# Tc00.1047053506945.240, ATP synthase, epsilon chain, putative in Trypanosoma cruzi

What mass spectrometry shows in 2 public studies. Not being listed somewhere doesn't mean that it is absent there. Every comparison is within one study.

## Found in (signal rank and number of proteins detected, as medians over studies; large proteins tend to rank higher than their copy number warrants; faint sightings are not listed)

- cultured cells — rank 110 of 1900 (1 study)
- cultured cells — rank 350 of 1900 (1 study)
- epimastigotes — rank 720 of 7500 (1 study)
- amastigotes — rank 1100 of 4700 (1 study)
- trypomastigotes — rank 1100 of 3400 (1 study)